Atrial lipids in female mice homozygous for a cardiac dominant-negative PI3K transgene versus non-transgenic controls

Dominant-negative PI3K expressed only in cardiomyocytes blunts class IA PI3K signalling, the pathway behind physiological heart growth. These mice have smaller hearts and are prone to cardiac dysfunction, arrhythmia and, in some animals, atrial enlargement, fibrosis and thrombi. Whole atria from about 20-week-old female FVB/N transgenic homozygotes and non-transgenic littermates were compared by targeted LC-MS/MS lipidomics after a 6-hour fast.

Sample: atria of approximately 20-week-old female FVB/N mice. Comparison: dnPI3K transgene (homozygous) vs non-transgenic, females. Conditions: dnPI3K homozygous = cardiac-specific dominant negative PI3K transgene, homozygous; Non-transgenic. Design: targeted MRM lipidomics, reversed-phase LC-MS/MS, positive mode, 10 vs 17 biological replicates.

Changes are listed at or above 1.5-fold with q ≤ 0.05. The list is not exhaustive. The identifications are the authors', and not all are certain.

Of 621 compounds compared, 29 were higher and 31 lower in “dnPI3K homozygous” than in “Non-transgenic”.

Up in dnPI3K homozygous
metabolite,fold,replicates_agreeing
SHexCer 18:1;O2/24:0;O,2.6×,9/10
GM3 18:2;O2/24:1,2.6×,10/10
HexCer 18:2;O2/22:0,2.4×,10/10
S1P 18:1;O2,2.2×,9/10
PC 18:1_18:1,1.9×,10/10
PC 38:4,1.9×,10/10
PS 36:1,1.9×,10/10
PE P-20:1/20:4,1.9×,10/10
HexCer 18:1;O2/20:0,1.9×,10/10
PE P-20:0/20:4,1.9×,10/10
PE P-19:0/20:4,1.8×,10/10
PC P-18:0/20:4,1.8×,10/10
PE P-18:0/22:4,1.7×,10/10
PE P-18:0/20:4,1.7×,10/10
PE P-18:0/20:3,1.6×,10/10
PE 18:0_22:4,1.6×,10/10
PE P-18:1/20:3,1.6×,10/10
PE O-18:0/20:4,1.6×,10/10
PE P-18:1/20:4,1.6×,10/10
PC O-18:0/20:4,1.6×,10/10
PE P-17:0/20:4,1.6×,10/10
GM3 18:1;O2/24:0,1.5×,10/10
PC 18:1_18:2,1.5×,10/10
GM3 18:1;O2/24:1,1.5×,9/10
PI 18:0_22:4,1.5×,10/10
HexCer 18:1;O2/22:0,1.5×,9/10
DG 18:0_20:4,1.5×,10/10
GM3 18:1;O2/22:0,1.5×,9/10
DG 16:0_20:4,1.5×,10/10

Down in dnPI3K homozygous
name,fold,replicates_agreeing
PE O-16:0/22:6,2.9×,10/10
PC 44:12,2.6×,10/10
PE O-18:1/22:6,2.5×,10/10
LPC 22:6,2.2×,10/10
PC 18:0_22:6,2.1×,10/10
PC 16:0_22:6,2×,10/10
PC 17:0_22:6,2×,10/10
PI 18:0_22:6,2×,10/10
PC 38:7,2×,10/10
PE O-18:0/22:6,2×,10/10
Ubiquinone,2×,10/10
DG 18:2_22:6,2×,10/10
TG 58:10,1.9×,10/10
PC 14:0_22:6,1.9×,10/10
PI 38:6,1.9×,10/10
PI 39:6,1.9×,10/10
LPC 22:6;O,1.9×,10/10
PC P-16:0/22:6,1.8×,10/10
PC 15:0_22:6,1.8×,10/10
PE 36:0,1.8×,10/10
PC 15-MHDA_22:6,1.8×,10/10
TG 58:8,1.8×,10/10
TG 58:9,1.8×,10/10
PC 16:1_22:6,1.7×,10/10
PC 18:1_22:6,1.7×,10/10
LPC O-16:0,1.6×,9/10
PC P-18:1/22:6,1.6×,10/10
PC P-16:0/18:1,1.5×,10/10
TG 56:8,1.5×,10/10
PE 18:0_22:6,1.5×,10/10
PE 17:0_22:6,1.5×,10/10

Many DHA (22:6)-containing phosphatidylcholines, ether PEs and PIs are lower, as are very long-chain TG 58:8-58:10 and ubiquinone. Higher species include arachidonate- and adrenate-containing plasmalogen PE and several GM3 gangliosides and hexosylceramides. Atrial fibrosis or thrombi in some transgenic animals may contribute to these differences.